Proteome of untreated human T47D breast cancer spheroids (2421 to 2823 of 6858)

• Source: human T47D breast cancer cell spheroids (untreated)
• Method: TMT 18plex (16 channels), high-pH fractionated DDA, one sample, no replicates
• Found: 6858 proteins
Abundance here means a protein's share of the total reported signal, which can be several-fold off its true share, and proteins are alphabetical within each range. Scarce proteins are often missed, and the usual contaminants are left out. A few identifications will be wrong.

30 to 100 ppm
AAMDC; AARS2; AARSD1; ABCC1; ACOT8; ACP1; ACSF2; ADAM15; ADPRS; AGFG1; AK6; AKAP13; AKAP17A; AKAP8.
AKAP8L; ANAPC1; ANAPC7; ANXA9; AP1G2; AP1S1; AP2A2; ARFGAP1; ARHGAP5; ARHGDIB; ARL6IP1; ARMC6; ARMCX3; ASCC2.
ATP2C1; ATP6AP2; ATP6V1D; AVL9; BAD; BCAM; BCAP29; BCAR3; BCS1L; BIRC6; BNIP1; BPHL; BRD4; BTF3L4.
BUD23; C11orf98; CAB39L; CAPN7; CARMIL1; CBX8; CCDC50; CCDC51; CCS; CDC27; CDC42BPG; CDK2; CDK7; CEP131.
CEP55; CHRAC1; CHTOP; CLDN4; CLPTM1; CNNM4; CNOT3; CNOT9; CNPY2; COG4; COG5; COG7; COG8; COQ9.
CORO1A; CORO7; COX6B1; CRLF3; CSNK1D; CYP1B1; DAGLB; DAP; DBR1; DCAF7; DCTPP1; DCUN1D1; DDX10; DDX20.
DDX47; DHX37; DHX38; DNAJB2; DNAJC10; DNAJC5; DNPEP; DNPH1; DOP1B; DPH6; DPP7; DTD1; EED; EGLN1.
EHMT1; EIF2B3; EIF2B5; ELOA; ELOC; EMC2; EMC7; EML3; EML4; ENOPH1; ENSEMBL:ENSBTAP00000007350 ((Bos taurus) similar to Complement C4-A precursor); ENY2; EXOC6; EXOSC5.
FAF1; FECH; FIP1L1; FKBP8; FNBP1; FOXRED1; FUCA1; FYTTD1; GALM; GALNT1; GLA; GNB4; GOLPH3L; GOSR1.
GOSR2; GPHN; GPX8; GREB1; GSDMD; GSTP1; GSTZ1; GTF2A2; GTF2E2; GUK1; GYG1; H1-2; HAGH; HDAC6.
HDHD5; HPS6; HS1BP3; HSD17B7; HSDL1; HSPA13; HSPB8; IDH3G; IGF2BP2; IKBIP; IKBKB; ILK; IMUP; INTS13.
INTS3; IRF2BPL; IRGQ; ITGB5; KIAA1143; KIF15; KIF1B; KIF5A; KLC4; KNTC1; LAD1; LAMA5; LAMTOR3; LANCL2.
LARP4; LCMT1; LEMD3; LNPK; LSM8; LZTFL1; MAD2L1; MAIP1; MAN1A1; MAP2K3; MAPK3; MAPRE2; MARCKSL1; MAVS.
MED1; MED12; MED20; MEPCE; METTL3; MFSD10; MGME1; MGP; MICU1; MIPEP; MMUT; MPC2; MPI; MRPL17.
MRPL2; MRPL4; MRPL49; MRPL9; MRPS15; MSMO1; MSTO1; MTCL2; NAA35; NAE1; NAPG; NCK1; NDRG1; NDUFA12.
NDUFAF4; NDUFB3; NDUFS6; NDUFS8; NDUFV2; NECTIN1; NEDD8; NEK7; NFKB1; NIFK; NIT1; NOC4L; NOL10; NOP14.
NPC1; NUB1; NUBP1; NUBP2; NUDT12; NUF2; NUMB; NUP50; OPLAH; OSGEP; PAM16; PAPOLA; PAPSS2; PARG.
PARN; PARP4; PARVA; PCCB; PCLAF; PDK3; PDPR; PEPD; PEX14; PEX19; PEX3; PGGT1B; PGLS; PHF3.
PHKB; PHPT1; PIK3CB; PIP4K2B; PLK1; PMM2; POLDIP3; POLR1E; POM121; PPAT; PPIC; PPM1A; PPOX; PPP1R9B.
PPP2R5E; PPP4R2; PRCC; PREPL; PRKRA; PSMB2; PSME4; PSMF1; PSMG2; PTRH2; PURA; PYCR3; PYM1; QRICH1.
QSOX2; RAB25; RAB32; RABEP2; RABL3; RAI14; RALGAPA1; RALGAPB; RAP1GDS1; RB1CC1; RBM15; RCL1; RFC1; RFC3.
RIC8A; RING1; RINT1; RIOX1; RNPS1; RPAP1; RPL14; RPL26L1; RRAS; SAMM50; SAP30BP; SBNO1; SCAMP1; SCIN.
SCPEP1; SDF2L1; SEC11A; SEC24A; SEC61B; SETD7; SFSWAP; SHOC2; SLC16A3; SLC25A18; SLC25A4; SLC25A6; SLC30A9; SLC38A1.
SLC39A11; SLFN5; SMAP; SMAP1; SMARCB1; SMG1; SMNDC1; SNAP23; SNX15; SNX4; SNX8; SPATS2; SPATS2L; SPCS3.
SREK1; SRGAP2; SRSF5; SSR4; STAT2; STAU2; STX7; SUN2; SYNJ2BP; TASOR; TATDN1; TBK1; TBL2; TCAF1.
TCEAL4; TEX264; TFAP2A; THOC5; TLK2; TMCO1; TMED1; TMED3; TMEM109; TMEM63B; TMF1; TOLLIP; TOM1; TOR1AIP2.
TOR1B; TP53; TRA2A; TRAF2; TRAPPC8; TRIM3; TRIOBP; TRIP10; TST; TWF2; TXNDC17; UNC119B; UQCRFS1; USP39.
UTP20; UTP3; VAV2; VIPAS39; VMP1; VPS28; VPS36; VPS39; VPS41; VTI1A; WAPL; WASL; WDR11; WDR18.
WDR43; WDR5; WRNIP1; WTAP; XRN1; YIPF3; YTHDF2; ZC3H13; ZC3H4; ZFYVE19; ZNF830.